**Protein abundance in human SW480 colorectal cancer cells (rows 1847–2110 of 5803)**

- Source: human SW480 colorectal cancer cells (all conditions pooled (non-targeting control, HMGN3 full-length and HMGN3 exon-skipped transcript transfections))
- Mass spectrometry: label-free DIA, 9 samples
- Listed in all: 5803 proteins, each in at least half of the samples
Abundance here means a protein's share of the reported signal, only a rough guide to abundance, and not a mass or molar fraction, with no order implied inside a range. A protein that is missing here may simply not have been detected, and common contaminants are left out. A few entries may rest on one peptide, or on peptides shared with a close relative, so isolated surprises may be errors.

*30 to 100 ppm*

| Gene | Name |
| --- | --- |
| AAAS | Aladin |
| ABCD1 | ATP-binding cassette sub-family D member 1 |
| ABHD12 | Lysophosphatidylserine lipase ABHD12 |
| ACBD3 | Golgi resident protein GCP60 |
| ADAM10 | Disintegrin and metalloproteinase domain-containing protein 10 |
| ADAM17 | Disintegrin and metalloproteinase domain-containing protein 17 |
| ADD1 | Alpha-adducin |
| AGRN | Agrin |
| AKAP8 | A-kinase anchor protein 8 |
| AKR1E2 | 1,5-anhydro-D-fructose reductase |
| ALDH1A3 | Retinaldehyde dehydrogenase 3 |
| AP3S1 | AP-3 complex subunit sigma-1 |
| AQR | RNA helicase aquarius |
| ARMCX3 | Armadillo repeat-containing X-linked protein 3 |
| ATAD1 | Outer mitochondrial transmembrane helix translocase |
| ATL3 | Atlastin-3 |
| ATP6V1E1 | V-type proton ATPase subunit E 1 |
| ATP6V1G1 | V-type proton ATPase subunit G 1 |
| ATP9A | Probable phospholipid-transporting ATPase IIA |
| AUH | Methylglutaconyl-CoA hydratase, mitochondrial |
| BAIAP2L1 | BAR/IMD domain-containing adapter protein 2-like 1 |
| BAX | Apoptosis regulator BAX |
| BCKDHA | 2-oxoisovalerate dehydrogenase subunit alpha, mitochondrial |
| BLVRA | Biliverdin reductase A |
| BRD4 | Bromodomain-containing protein 4 |
| C3 | Complement C3 |
| CAPN2 | Calpain-2 catalytic subunit |
| CCDC137 | Coiled-coil domain-containing protein 137 |
| CCDC90B | Coiled-coil domain-containing protein 90B, mitochondrial |
| CD63 | CD63 antigen |
| CEMIP2 | Cell surface hyaluronidase CEMIP2 |
| CERS2 | Ceramide synthase 2 |
| CHMP1B | Charged multivesicular body protein 1b |
| CIT | Citron Rho-interacting kinase |
| CKAP5 | Cytoskeleton-associated protein 5 |
| CKB | Creatine kinase B-type |
| CKMT2 | Creatine kinase S-type, mitochondrial |
| CLDN3 | Claudin-3 |
| CLIP2 | CAP-Gly domain-containing linker protein 2 |
| CLP1 | Polyribonucleotide 5'-hydroxyl-kinase Clp1 |
| CRNKL1 | Crooked neck-like protein 1 |
| CSNK1A1 | Casein kinase I isoform alpha |
| CSTB | Cystatin-B |
| CTNNBL1 | Beta-catenin-like protein 1 |
| CTR9 | RNA polymerase-associated protein CTR9 homolog |
| DBNL | Drebrin-like protein |
| DBT | Lipoamide acyltransferase component of branched-chain alpha-keto acid dehydrogenase complex, mitochondrial |
| DCAF13 | DDB1- and CUL4-associated factor 13 |
| DDX41 | Probable ATP-dependent RNA helicase DDX41 |
| DERL1 | Derlin-1 |
| DHX8 | ATP-dependent RNA helicase DHX8 |
| DNAJC11 | DnaJ homolog subfamily C member 11 |
| DNAJC9 | DnaJ homolog subfamily C member 9 |
| DRG1 | Developmentally-regulated GTP-binding protein 1 |
| DUS3L | tRNA-dihydrouridine(47) synthase [NAD(P)(+)]-like |
| ECE1 | Endothelin-converting enzyme 1 |
| ELF1 | ETS-related transcription factor Elf-1 |
| EML4 | Echinoderm microtubule-associated protein-like 4 |
| ENTPD8 | Ectonucleoside triphosphate diphosphohydrolase 8 |
| EPDR1 | Mammalian ependymin-related protein 1 |
| ERLIN1 | Erlin-1 |
| ERLIN2 | Erlin-2 |
| ESRP1 | Epithelial splicing regulatory protein 1 |
| FAM3A | Protein FAM3A |
| FANCI | Fanconi anemia group I protein |
| FARSA | Phenylalanine--tRNA ligase alpha subunit |
| FHL2 | Four and a half LIM domains protein 2 |
| FMR1 | Fragile X messenger ribonucleoprotein 1 |
| FOXK2 | Forkhead box protein K2 |
| FTH1 | Ferritin heavy chain |
| GADD45GIP1 | Large ribosomal subunit protein mL64 |
| GALNT7 | N-acetylgalactosaminyltransferase 7 |
| GEMIN4 | Gem-associated protein 4 |
| GET4 | Golgi to ER traffic protein 4 homolog |
| GFPT1 | Glutamine--fructose-6-phosphate aminotransferase [isomerizing] 1 |
| GOLGA2 | Golgin subfamily A member 2 |
| GPD1L | Glycerol-3-phosphate dehydrogenase 1-like protein |
| GPKOW | G-patch domain and KOW motifs-containing protein |
| GPX8 | Probable glutathione peroxidase 8 |
| GTF2F1 | General transcription factor IIF subunit 1 |
| GTF3C1 | General transcription factor 3C polypeptide 1 |
| HACL1 | 2-hydroxyacyl-CoA lyase 1 |
| HARS2 | Histidine--tRNA ligase, mitochondrial |
| HDAC1 | Histone deacetylase 1 |
| HDAC2 | Histone deacetylase 2 |
| HIBCH | 3-hydroxyisobutyryl-CoA hydrolase, mitochondrial |
| HSD17B11 | Estradiol 17-beta-dehydrogenase 11 |
| HSPA14 | Heat shock 70 kDa protein 14 |
| IAH1 | Isoamyl acetate-hydrolyzing esterase 1 homolog |
| ISCU | Iron-sulfur cluster assembly enzyme ISCU |
| IST1 | IST1 homolog |
| KDM2A | Lysine-specific demethylase 2A |
| KIF2A | Kinesin-like protein KIF2A |
| KIF5B | Kinesin-1 heavy chain |
| KMT2A | Histone-lysine N-methyltransferase 2A |
| KPNA4 | Importin subunit alpha-3 |
| L1RE1 | LINE-1 retrotransposable element ORF1 protein |
| LIG3 | DNA ligase 3 |
| LLGL2 | LLGL scribble cell polarity complex component 2 |
| LMF2 | Lipase maturation factor 2 |
| LMO7 | LIM domain only protein 7 |
| LSM14A | Protein LSM14 homolog A |
| LSM4 | U6 snRNA-associated Sm-like protein LSm4 |
| MACROD1 | ADP-ribose glycohydrolase MACROD1 |
| MAIP1 | m-AAA protease-interacting protein 1, mitochondrial |
| MEN1 | Menin |
| MFSD10 | Major facilitator superfamily domain-containing protein 10 |
| MLF2 | Myeloid leukemia factor 2 |
| MPC1 | Mitochondrial pyruvate carrier 1 |
| MPHOSPH6 | M-phase phosphoprotein 6 |
| MRPL18 | Large ribosomal subunit protein uL18m |
| MRPL27 | Large ribosomal subunit protein bL27m |
| MRPL34 | Large ribosomal subunit protein bL34m |
| MRPL41 | Large ribosomal subunit protein mL41 |
| MRPL48 | Large ribosomal subunit protein mL48 |
| MRPL53 | Large ribosomal subunit protein mL53 |
| MRPL55 | Large ribosomal subunit protein mL55 |
| MRPS12 | Small ribosomal subunit protein uS12m |
| MRPS18B | Small ribosomal subunit protein mS40 |
| MRPS25 | Small ribosomal subunit protein mS25 |
| MRPS33 | Small ribosomal subunit protein mS33 |
| MST1R | Macrophage-stimulating protein receptor |
| MTFP1 | Mitochondrial fission process protein 1 |
| NAA15 | N-alpha-acetyltransferase 15, NatA auxiliary subunit |
| NAA50 | N-alpha-acetyltransferase 50 |
| NAGK | N-acetyl-D-glucosamine kinase |
| NCAPG | Condensin complex subunit 3 |
| NDUFAB1 | Acyl carrier protein, mitochondrial |
| NDUFS6 | NADH dehydrogenase [ubiquinone] iron-sulfur protein 6, mitochondrial |
| NDUFS8 | NADH dehydrogenase [ubiquinone] iron-sulfur protein 8, mitochondrial |
| NELFB | Negative elongation factor B |
| NELFE | Negative elongation factor E |
| NEMP1 | Nuclear envelope integral membrane protein 1 |
| NFS1 | Cysteine desulfurase |
| NIFK | MKI67 FHA domain-interacting nucleolar phosphoprotein |
| NLN | Neurolysin, mitochondrial |
| NSUN4 | 5-cytosine rRNA methyltransferase NSUN4 |
| NUCB2 | Nucleobindin-2 |
| NUP188 | Nucleoporin NUP188 |
| NUP58 | Nucleoporin p58/p45 |
| NXN | Nucleoredoxin |
| OGFR | Opioid growth factor receptor |
| OSGEP | tRNA N6-adenosine threonylcarbamoyltransferase |
| OTUB1 | Ubiquitin thioesterase OTUB1 |
| PABPC1 | Polyadenylate-binding protein 1 |
| PACSIN3 | Protein kinase C and casein kinase substrate in neurons protein 3 |
| PAPOLA | Poly(A) polymerase alpha |
| PARD6B | Partitioning defective 6 homolog beta |
| PCCA | Propionyl-CoA carboxylase alpha chain, mitochondrial |
| PDF | Peptide deformylase, mitochondrial |
| PEPD | Xaa-Pro dipeptidase |
| PFDN1 | Prefoldin subunit 1 |
| PGM1 | Phosphoglucomutase-1 |
| PGM3 | Phosphoacetylglucosamine mutase |
| PHAX | Phosphorylated adapter RNA export protein |
| PKP2 | Plakophilin-2 |
| PLS1 | Plastin-1 |
| PML | Protein PML |
| POGLUT3 | Protein O-glucosyltransferase 3 |
| POLD3 | DNA polymerase delta subunit 3 |
| POLDIP3 | Polymerase delta-interacting protein 3 |
| POLE3 | DNA polymerase epsilon subunit 3 |
| POLR1A | DNA-directed RNA polymerase I subunit RPA1 |
| POLR1B | DNA-directed RNA polymerase I subunit RPA2 |
| POLR2A | DNA-directed RNA polymerase II subunit RPB1 |
| POLR2C | DNA-directed RNA polymerase II subunit RPB3 |
| POP1 | Ribonucleases P/MRP protein subunit POP1 |
| PPAT | Amidophosphoribosyltransferase |
| PPME1 | Protein phosphatase methylesterase 1 |
| PPP1R18 | Phostensin |
| PPP1R2 | Protein phosphatase inhibitor 2 |
| PRRC2A | Protein PRRC2A |
| PRRC2C | Protein PRRC2C |
| PSMD5 | 26S proteasome non-ATPase regulatory subunit 5 |
| PSME3IP1 | PSME3-interacting protein |
| PTDSS2 | Phosphatidylserine synthase 2 |
| PURB | Transcriptional regulator protein Pur-beta |
| PYGL | Glycogen phosphorylase, liver form |
| PYM1 | Partner of Y14 and mago |
| RAB33B | Ras-related protein Rab-33B |
| RAC1 | Ras-related C3 botulinum toxin substrate 1 |
| RALYL | RNA-binding Raly-like protein |
| RBBP4 | Histone-binding protein RBBP4 |
| RBM27 | RNA-binding protein 27 |
| RBM33 | RNA-binding protein 33 |
| RCL1 | RNA 3'-terminal phosphate cyclase-like protein |
| RCN2 | Reticulocalbin-2 |
| RCOR1 | REST corepressor 1 |
| REEP6 | Receptor expression-enhancing protein 6 |
| RNPEP | Aminopeptidase B |
| RPLP1 | Large ribosomal subunit protein P1 |
| RPS19BP1 | Active regulator of SIRT1 |
| RRAS | Ras-related protein R-Ras |
| RRP8 | Ribosomal RNA-processing protein 8 |
| RSU1 | Ras suppressor protein 1 |
| S100A16 | Protein S100-A16 |
| SACM1L | Phosphatidylinositol-3-phosphatase SAC1 |
| SCAMP3 | Secretory carrier-associated membrane protein 3 |
| SCARB2 | Lysosome membrane protein 2 |
| SCCPDH | Saccharopine dehydrogenase-like oxidoreductase |
| SEC24C | Protein transport protein Sec24C |
| SELENOH | Selenoprotein H |
| SENP3 | Sentrin-specific protease 3 |
| SERPINB6 | Serpin B6 |
| SF3B5 | Splicing factor 3B subunit 5 |
| SHPK | Sedoheptulokinase |
| SLC22A18 |  |
| SLC25A12 | Electrogenic aspartate/glutamate antiporter SLC25A12, mitochondrial |
| SLC25A20 | Mitochondrial carnitine/acylcarnitine carrier protein |
| SLC30A7 | Zinc transporter 7 |
| SLC4A1AP | Kanadaptin |
| SLTM | SAFB-like transcription modulator |
| SMIM8 | Small integral membrane protein 8 |
| SMNDC1 | Survival of motor neuron-related-splicing factor 30 |
| SNRPC | U1 small nuclear ribonucleoprotein C |
| SNX2 | Sorting nexin-2 |
| SNX27 | Sorting nexin-27 |
| SPINT1 | Kunitz-type protease inhibitor 1 |
| SRSF10 | Serine/arginine-rich splicing factor 10 |
| STAT1 | Signal transducer and activator of transcription 1-alpha/beta |
| STIM1 | Stromal interaction molecule 1 |
| STRAP | Serine-threonine kinase receptor-associated protein |
| STXBP2 | Syntaxin-binding protein 2 |
| SUGT1 | Protein SGT1 homolog |
| SUMO1 | Small ubiquitin-related modifier 1 |
| SYAP1 | Synapse-associated protein 1 |
| SYNJ2BP | Synaptojanin-2-binding protein |
| TARS2 | Threonine--tRNA ligase, mitochondrial |
| Tax_Id=10090 |  |
| TFG | Protein TFG |
| TMEM126A | Transmembrane protein 126A |
| TMEM30A | Cell cycle control protein 50A |
| TMOD3 | Tropomodulin-3 |
| TMX3 | Protein disulfide-isomerase TMX3 |
| TNPO2 | Transportin-2 |
| TOM1L2 | TOM1-like protein 2 |
| TOP2B | DNA topoisomerase 2-beta |
| TOR1B | Torsin-1B |
| TOX4 | TOX high mobility group box family member 4 |
| TPBG | Trophoblast glycoprotein |
| TPM2 | Tropomyosin beta chain |
| TPX2 | Targeting protein for Xklp2 |
| TRAPPC3 | Trafficking protein particle complex subunit 3 |
| TRIM25 | E3 ubiquitin/ISG15 ligase TRIM25 |
| TRPV2 | Transient receptor potential cation channel subfamily V member 2 |
| TSSC4 | U5 small nuclear ribonucleoprotein TSSC4 |
| TTN | Titin |
| TXNL1 | Thioredoxin-like protein 1 |
| UBAC2 | Ubiquitin-associated domain-containing protein 2 |
| UBE2K | Ubiquitin-conjugating enzyme E2 K |
| UBR7 | Putative E3 ubiquitin-protein ligase UBR7 |
| UGT8 | 2-hydroxyacylsphingosine 1-beta-galactosyltransferase |
| UMPS | Uridine 5'-monophosphate synthase |
| USP11 | Ubiquitin carboxyl-terminal hydrolase 11 |
| UTP18 | U3 small nucleolar RNA-associated protein 18 homolog |
| WDR5 | WD repeat-containing protein 5 |
| WDR61 |  |
| WTAP | Pre-mRNA-splicing regulator WTAP |
| XPNPEP3 | Xaa-Pro aminopeptidase 3 |
| YES1 | Tyrosine-protein kinase Yes |
| ZC3H11A | Zinc finger CCCH domain-containing protein 11A |
| ZC3H12B | Probable ribonuclease ZC3H12B |
| ZFPL1 | Zinc finger protein-like 1 |
| ZNF185 | Zinc finger protein 185 |